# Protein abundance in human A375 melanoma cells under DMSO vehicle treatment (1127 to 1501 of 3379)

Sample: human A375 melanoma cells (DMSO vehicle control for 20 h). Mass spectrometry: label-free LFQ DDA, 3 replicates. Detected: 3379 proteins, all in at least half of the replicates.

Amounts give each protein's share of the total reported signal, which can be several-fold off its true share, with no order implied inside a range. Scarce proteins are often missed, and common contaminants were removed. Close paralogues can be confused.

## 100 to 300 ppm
Gene	Name
ACBD3	Golgi resident protein GCP60
ADRM1	Proteasomal ubiquitin receptor ADRM1
AKR1A1	Aldo-keto reductase family 1 member A1
ALDH2	Aldehyde dehydrogenase, mitochondrial
AP1B1	AP-1 complex subunit beta-1
AP2M1	AP-2 complex subunit mu
APRT	Adenine phosphoribosyltransferase
AQR	RNA helicase aquarius
ATP13A1	Endoplasmic reticulum transmembrane helix translocase
ATP1B1	Sodium/potassium-transporting ATPase subunit beta-1
ATP5MF-PTCD1	Pentatricopeptide repeat-containing protein 1, mitochondrial
BOLA2	BolA-like protein 2
BTF3	Transcription factor BTF3
CARM1	Histone-arginine methyltransferase CARM1
CEP170	Centrosomal protein of 170 kDa
COPZ1	Coatomer subunit zeta-1
CORO1B	Coronin-1B
CTBP1	C-terminal-binding protein 1
CTSB	Cathepsin B
CYB5B	Cytochrome b5 type B
DAD1	Dolichyl-diphosphooligosaccharide--protein glycosyltransferase subunit DAD1
DAP3	Small ribosomal subunit protein mS29
DYNLL1	Dynein light chain 1, cytoplasmic
FXR2	RNA-binding protein FXR2
GEMIN5	Gem-associated protein 5
GFM1	Elongation factor G, mitochondrial
GSS	Glutathione synthetase
HACD3	Very-long-chain (3R)-3-hydroxyacyl-CoA dehydratase 3
HSDL2	Hydroxysteroid dehydrogenase-like protein 2
IK	Protein Red
LIMA1	LIM domain and actin-binding protein 1
LPCAT2	Lysophosphatidylcholine acyltransferase 2
MANF	Mesencephalic astrocyte-derived neurotrophic factor
MLEC	Malectin
MPDU1	Mannose-P-dolichol utilization defect 1 protein
MRI1	Methylthioribose-1-phosphate isomerase
MRPL13	Large ribosomal subunit protein uL13m
NAP1L4	Nucleosome assembly protein 1-like 4
NIPSNAP1	Protein NipSnap homolog 1
NOP14	Nucleolar protein 14
NXF1	Nuclear RNA export factor 1
PDAP1	28 kDa heat- and acid-stable phosphoprotein
PDP1	[Pyruvate dehydrogenase [acetyl-transferring]]-phosphatase 1, mitochondrial
PDPR	Pyruvate dehydrogenase phosphatase regulatory subunit, mitochondrial
PRKAR1A	cAMP-dependent protein kinase type I-alpha regulatory subunit
PTCD3	Small ribosomal subunit protein mS39
RPL7L1	Ribosomal protein uL30-like
SAR1A	Small COPII coat GTPase SAR1A
SNW1	SNW domain-containing protein 1
SON	Protein SON
SRSF9	Serine/arginine-rich splicing factor 9
STAT1	Signal transducer and activator of transcription 1-alpha/beta
TEX10	Testis-expressed protein 10
TFAM	Transcription factor A, mitochondrial
TOMM7	Mitochondrial import receptor subunit TOM7 homolog
TWF1	Twinfilin-1
UBE2I	SUMO-conjugating enzyme UBC9
UTP20	Small subunit processome component 20 homolog
VBP1	Prefoldin subunit 3
WDR3	WD repeat-containing protein 3
XPO7	Exportin-7
ZYX	Zyxin

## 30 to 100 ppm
Symbol	Description
AATF	Protein AATF
ACAD9	Complex I assembly factor ACAD9, mitochondrial
ACO1	Cytoplasmic aconitate hydratase
ACY1	Aminoacylase-1
ADD1	Alpha-adducin
ADNP	Activity-dependent neuroprotector homeobox protein
ALCAM	CD166 antigen
ALDH16A1	Aldehyde dehydrogenase family 16 member A1
ALDH3A2	Aldehyde dehydrogenase family 3 member A2
ANXA4	Annexin A4
ANXA7	Annexin A7
ARL1	ADP-ribosylation factor-like protein 1
ARL6IP5	PRA1 family protein 3
ARL8B	ADP-ribosylation factor-like protein 8B
ARPC1B	Actin-related protein 2/3 complex subunit 1B
ASPH	Aspartyl/asparaginyl beta-hydroxylase
ATP2B4	Plasma membrane calcium-transporting ATPase 4
ATP5F1D	ATP synthase F(1) complex subunit delta, mitochondrial
ATP5MJ	ATP synthase F(0) complex subunit j, mitochondrial
ATP6V1B2	V-type proton ATPase subunit B, brain isoform
ATXN10	Ataxin-10
BAG6	Large proline-rich protein BAG6
BAX	Apoptosis regulator BAX
BCAT2	Branched-chain-amino-acid aminotransferase, mitochondrial
BPNT1	3'(2'),5'-bisphosphate nucleotidase 1
BPNT2	Golgi-resident adenosine 3',5'-bisphosphate 3'-phosphatase
CAPG	Macrophage-capping protein
CCAR1	Cell division cycle and apoptosis regulator protein 1
CCDC86	Coiled-coil domain-containing protein 86
CD9	CD9 antigen
CDH2	Cadherin-2
CDK6	Cyclin-dependent kinase 6
CELF1	CUGBP Elav-like family member 1
CHMP5	Charged multivesicular body protein 5
CLPX	ATP-dependent clpX-like chaperone, mitochondrial
CLTB	Clathrin light chain B
CNBP	CCHC-type zinc finger nucleic acid binding protein
CNOT1	CCR4-NOT transcription complex subunit 1
COPG2	Coatomer subunit gamma-2
COPS4	COP9 signalosome complex subunit 4
COPS5	COP9 signalosome complex subunit 5
COPS6	COP9 signalosome complex subunit 6
COX20	Cytochrome c oxidase assembly protein COX20, mitochondrial
CPSF1	Cleavage and polyadenylation specificity factor subunit 1
CPSF7	Cleavage and polyadenylation specificity factor subunit 7
CPT2	Carnitine O-palmitoyltransferase 2, mitochondrial
CROCC	Rootletin
CRYZ	Quinone oxidoreductase
CSNK2A2	Casein kinase II subunit alpha'
CSTF2	Cleavage stimulation factor subunit 2
CSTF3	Cleavage stimulation factor subunit 3
CTNNBL1	Beta-catenin-like protein 1
CYRIB	CYFIP-related Rac1 interactor B
DAZAP1	DAZ-associated protein 1
DDX50	ATP-dependent RNA helicase DDX50
DIMT1	Dimethyladenosine transferase
DNAJB1	DnaJ homolog subfamily B member 1
DNAJC11	DnaJ homolog subfamily C member 11
DPM3	Dolichol-phosphate mannosyltransferase subunit 3
DPP3	Dipeptidyl peptidase 3
DRG1	Developmentally-regulated GTP-binding protein 1
DYNC1LI1	Cytoplasmic dynein 1 light intermediate chain 1
EBP	3-beta-hydroxysteroid-Delta(8),Delta(7)-isomerase
EEF1E1	Eukaryotic translation elongation factor 1 epsilon-1
ELAC2	Zinc phosphodiesterase ELAC protein 2
EMC1	ER membrane protein complex subunit 1
ENO2	Gamma-enolase
EPHX1	Epoxide hydrolase 1
ESD	S-formylglutathione hydrolase
EXOSC6	Exosome complex component MTR3
EXOSC7	Exosome complex component RRP42
FAM114A1	Protein NOXP20
FAM162A	Protein FAM162A
FAM3C	Protein FAM3C
FIP1L1	Pre-mRNA 3'-end-processing factor FIP1
FKBP8	Peptidyl-prolyl cis-trans isomerase FKBP8
FLOT1	Flotillin-1
FTH1	Ferritin heavy chain
GALE	UDP-glucose 4-epimerase
GAR1	H/ACA ribonucleoprotein complex subunit 1
GATAD2B	Transcriptional repressor p66-beta
GDA	Guanine deaminase
GGH	Gamma-glutamyl hydrolase
GNA11	Guanine nucleotide-binding protein subunit alpha-11
GNAI3	Guanine nucleotide-binding protein G(i) subunit alpha-3
GNPDA1	Glucosamine-6-phosphate deaminase 1
GOLGB1	Golgin subfamily B member 1
GPS1	COP9 signalosome complex subunit 1
GRHPR	Glyoxylate reductase/hydroxypyruvate reductase
GRWD1	Glutamate-rich WD repeat-containing protein 1
H3BN98	40S ribosomal protein S15a
HAT1	Histone acetyltransferase type B catalytic subunit
HCCS	Holocytochrome c-type synthase
HDAC2	Histone deacetylase 2
HDHD5	Haloacid dehalogenase-like hydrolase domain-containing 5
HEXB	Beta-hexosaminidase subunit beta
HEXIM1	Protein HEXIM1
HGS	Hepatocyte growth factor-regulated tyrosine kinase substrate
HLA-A	HLA class I histocompatibility antigen, A alpha chain
HMOX2	Heme oxygenase 2
HNRNPH3	Heterogeneous nuclear ribonucleoprotein H3
HSPB1	Heat shock protein beta-1
HSPBP1	Hsp70-binding protein 1
IDE	Insulin-degrading enzyme
IDH1	Isocitrate dehydrogenase [NADP] cytoplasmic
IMPA1	Inositol monophosphatase 1
INTS3	Integrator complex subunit 3
ITGA2	Integrin alpha-2
ITPA	Inosine triphosphate pyrophosphatase
JUN	Transcription factor Jun
KDSR	3-ketodihydrosphingosine reductase
KLC2	Kinesin light chain 2
KPNA3	Importin subunit alpha-4
KRI1	Protein KRI1 homolog
KRT8	Keratin, type II cytoskeletal 8
KYNU	Kynureninase
LAS1L	Ribosomal biogenesis protein LAS1L
LRP1	Prolow-density lipoprotein receptor-related protein 1
LRRFIP1	Leucine-rich repeat flightless-interacting protein 1
LSM4	U6 snRNA-associated Sm-like protein LSm4
LYPLA2	Acyl-protein thioesterase 2
M0QYT0	RRM domain-containing protein
M6PR	Cation-dependent mannose-6-phosphate receptor
MAK16	Protein MAK16 homolog
MAP2K1	Dual specificity mitogen-activated protein kinase kinase 1
MAPK1	Mitogen-activated protein kinase 1
MAT2B	Methionine adenosyltransferase 2 subunit beta
MAVS	Mitochondrial antiviral-signaling protein
MCCC2	Methylcrotonoyl-CoA carboxylase beta chain, mitochondrial
MESD	LRP chaperone MESD
MMS19	MMS19 nucleotide excision repair protein homolog
MPHOSPH10	U3 small nucleolar ribonucleoprotein protein MPP10
MRE11	Double-strand break repair protein MRE11
MRPL11	Large ribosomal subunit protein uL11m
MRPL15	Large ribosomal subunit protein uL15m
MRPL19	Large ribosomal subunit protein bL19m
MRPL37	Large ribosomal subunit protein mL37
MRPL4	Large ribosomal subunit protein uL4m
MRPS27	Small ribosomal subunit protein mS27
MRPS34	Small ribosomal subunit protein mS34
MRPS7	Small ribosomal subunit protein uS7m
MT-ATP6	ATP synthase F(0) complex subunit a
MTPN	Myotrophin
MYO1B	Unconventional myosin-Ib
NAA10	N-alpha-acetyltransferase 10
NAE1	NEDD8-activating enzyme E1 regulatory subunit
NANS	N-acetylneuraminate-9-phosphate synthase
NAPA	Alpha-soluble NSF attachment protein
NCAPG	Condensin complex subunit 3
NCAPH	Condensin complex subunit 2
NCLN	BOS complex subunit NCLN
NCSTN	Nicastrin
NDUFA10	NADH dehydrogenase [ubiquinone] 1 alpha subcomplex subunit 10, mitochondrial
NDUFB10	NADH dehydrogenase [ubiquinone] 1 beta subcomplex subunit 10
NDUFB4	NADH dehydrogenase [ubiquinone] 1 beta subcomplex subunit 4
NDUFB9	NADH dehydrogenase [ubiquinone] 1 beta subcomplex subunit 9
NES	Nestin
NIBAN1	Protein Niban 1
NIP7	60S ribosome subunit biogenesis protein NIP7 homolog
NKRF	NF-kappa-B-repressing factor
NNMT	Nicotinamide N-methyltransferase
NOB1	RNA-binding protein NOB1
NOC4L	Nucleolar complex protein 4 homolog
NOL9	Polynucleotide 5'-hydroxyl-kinase NOL9
NOP53	Ribosome biogenesis protein NOP53
NPLOC4	Nuclear protein localization protein 4 homolog
NPTN	Neuroplastin
NRDC	Nardilysin
NSA2	Ribosome biogenesis protein NSA2 homolog
NT5DC3	5'-nucleotidase domain-containing protein 3
NUCB1	Nucleobindin-1
NUDT5	ADP-sugar pyrophosphatase
NUP107	Nuclear pore complex protein Nup107
NUP133	Nuclear pore complex protein Nup133
NUP160	Nuclear pore complex protein Nup160
OGA	Protein O-GlcNAcase
OPA1	Dynamin-like GTPase OPA1, mitochondrial
P4HA1	Prolyl 4-hydroxylase subunit alpha-1
PAGE2/PAGE2B	P antigen family member 2
PAK2	Serine/threonine-protein kinase PAK 2
PARN	Poly(A)-specific ribonuclease PARN
PCMT1	Protein-L-isoaspartate(D-aspartate) O-methyltransferase
PDCD4	Programmed cell death protein 4
PDE12	2',5'-phosphodiesterase 12
PDE1C	Dual specificity calcium/calmodulin-dependent 3',5'-cyclic nucleotide phosphodiesterase 1C
PDE7B	3',5'-cyclic-AMP phosphodiesterase 7B
PFDN2	Prefoldin subunit 2
PFDN5	Prefoldin subunit 5
PFKM	ATP-dependent 6-phosphofructokinase, muscle type
PGRMC2	Membrane-associated progesterone receptor component 2
PICALM	Phosphatidylinositol-binding clathrin assembly protein
PLGRKT	Plasminogen receptor (KT)
PLRG1	Pleiotropic regulator 1
PML	Protein PML
PMPCB	Mitochondrial-processing peptidase subunit beta
POFUT1	GDP-fucose protein O-fucosyltransferase 1
POLDIP2	Polymerase delta-interacting protein 2
POLR2A	DNA-directed RNA polymerase II subunit RPB1
POLR2H	DNA-directed RNA polymerases I, II, and III subunit RPABC3
PPA2	Inorganic pyrophosphatase 2, mitochondrial
PPFIBP1	Liprin-beta-1
PPME1	Protein phosphatase methylesterase 1
PPP1CB	Serine/threonine-protein phosphatase PP1-beta catalytic subunit
PPP1CC	Serine/threonine-protein phosphatase PP1-gamma catalytic subunit
PPP1R12A	Protein phosphatase 1 regulatory subunit 12A
PPP2R2A	Serine/threonine-protein phosphatase 2A 55 kDa regulatory subunit B alpha isoform
PPP5C	Serine/threonine-protein phosphatase 5
PPT1	Palmitoyl-protein thioesterase 1
PRPF40A	Pre-mRNA-processing factor 40 homolog A
PRPS2	Ribose-phosphate pyrophosphokinase 2
PRRC2A	Protein PRRC2A
PSMD5	26S proteasome non-ATPase regulatory subunit 5
PXN	Paxillin
RAB21	Ras-related protein Rab-21
RAB34	Ras-related protein Rab-34
RAD50	DNA repair protein RAD50
RAI14	Ankycorbin
RANBP3	Ran-binding protein 3
RAVER1	Ribonucleoprotein PTB-binding 1
RBM12B	RNA-binding protein 12B
RBM3	RNA-binding protein 3
RCN2	Reticulocalbin-2
REEP5	Receptor expression-enhancing protein 5
RFC3	Replication factor C subunit 3
RFC4	Replication factor C subunit 4
RFC5	Replication factor C subunit 5
RHOT2	Mitochondrial Rho GTPase 2
RNPS1	RNA-binding protein with serine-rich domain 1
RO60	RNA-binding protein RO60
RPA2	Replication protein A 32 kDa subunit
RPS21	Small ribosomal subunit protein eS21
RPS6KA3	Ribosomal protein S6 kinase alpha-3
RRM1	Ribonucleoside-diphosphate reductase large subunit
RRP15	RRP15-like protein
RRP1B	Ribosomal RNA processing protein 1 homolog B
RTN3	Reticulon-3
SACM1L	Phosphatidylinositol-3-phosphatase SAC1
SCARB2	Lysosome membrane protein 2
SCCPDH	Saccharopine dehydrogenase-like oxidoreductase
SCFD1	Sec1 family domain-containing protein 1
SCO1	Protein SCO1 homolog, mitochondrial
SDHB	Succinate dehydrogenase [ubiquinone] iron-sulfur subunit, mitochondrial
SEC11A	Signal peptidase complex catalytic subunit SEC11A
SEC24C	Protein transport protein Sec24C
SF3B4	Splicing factor 3B subunit 4
SF3B6	Splicing factor 3B subunit 6
SH3GL1	Endophilin-A2
SH3KBP1	SH3 domain-containing kinase-binding protein 1
SLC16A1	Monocarboxylate transporter 1
SLC25A22	Mitochondrial glutamate carrier 1
SLK	STE20-like serine/threonine-protein kinase
SLTM	SAFB-like transcription modulator
SMARCE1	SWI/SNF-related matrix-associated actin-dependent regulator of chromatin subfamily E member 1
SMNDC1	Survival of motor neuron-related-splicing factor 30
SNRNP40	U5 small nuclear ribonucleoprotein 40 kDa protein
SNX1	Sorting nexin-1
SNX5	Sorting nexin-5
SOAT1	Sterol O-acyltransferase 1
SP100	Nuclear autoantigen Sp-100
SPCS1	Signal peptidase complex subunit 1
SPCS2	Signal peptidase complex subunit 2
SRSF10	Serine/arginine-rich splicing factor 10
SRSF5	Serine/arginine-rich splicing factor 5
SSR4	Translocon-associated protein subunit delta
STT3B	Dolichyl-diphosphooligosaccharide--protein glycosyltransferase subunit STT3B
STX4	Syntaxin-4
SUGT1	Protein SGT1 homolog
SUMO2	Small ubiquitin-related modifier 2
SUPT5H	Transcription elongation factor SPT5
TBRG4	FAST kinase domain-containing protein 4
TCEA1	Transcription elongation factor A protein 1
TFB2M	Dimethyladenosine transferase 2, mitochondrial
TFG	Protein TFG
TIAL1	Nucleolysin TIAR
TJP1	Tight junction protein 1
TMA7/TMA7B	Translation machinery-associated protein 7
TMED2	Transmembrane emp24 domain-containing protein 2
TMED7	Transmembrane emp24 domain-containing protein 7
TMED9	Transmembrane emp24 domain-containing protein 9
TMOD3	Tropomodulin-3
TNPO3	Transportin-3
TOMM5	Mitochondrial import receptor subunit TOM5 homolog
TOR1AIP2	Torsin-1A-interacting protein 2
TRIP13	Pachytene checkpoint protein 2 homolog
TRRAP	Transformation/transcription domain-associated protein
TSFM	Elongation factor Ts, mitochondrial
TSG101	Tumor susceptibility gene 101 protein
TSN	Translin
TTC1	Tetratricopeptide repeat protein 1
TUBG1/TUBG2	Tubulin gamma-1 chain
TXNDC12	Thioredoxin domain-containing protein 12
TYMS	Thymidylate synthase
UBE2K	Ubiquitin-conjugating enzyme E2 K
UBE2L3	Ubiquitin-conjugating enzyme E2 L3
UBQLN4	Ubiquilin-4
UFD1	Ubiquitin recognition factor in ER-associated degradation protein 1
UGDH	UDP-glucose 6-dehydrogenase
UQCRFS1/UQCRFS1P1	Cytochrome b-c1 complex subunit Rieske, mitochondrial
UQCRQ	Cytochrome b-c1 complex subunit 8
USP11	Ubiquitin carboxyl-terminal hydrolase 11
UTP15	U3 small nucleolar RNA-associated protein 15 homolog
UTP18	U3 small nucleolar RNA-associated protein 18 homolog
VAMP3	Vesicle-associated membrane protein 3
VASP	Vasodilator-stimulated phosphoprotein
VPS26A	Vacuolar protein sorting-associated protein 26A
VRK1	Serine/threonine-protein kinase VRK1
VTA1	Vacuolar protein sorting-associated protein VTA1 homolog
WDR43	WD repeat-containing protein 43
XAB2	Pre-mRNA-splicing factor SYF1
XPO5	Exportin-5
YBX3	Y-box-binding protein 3
ZC3H14	Zinc finger CCCH domain-containing protein 14
ZC3HAV1	Zinc finger CCCH-type antiviral protein 1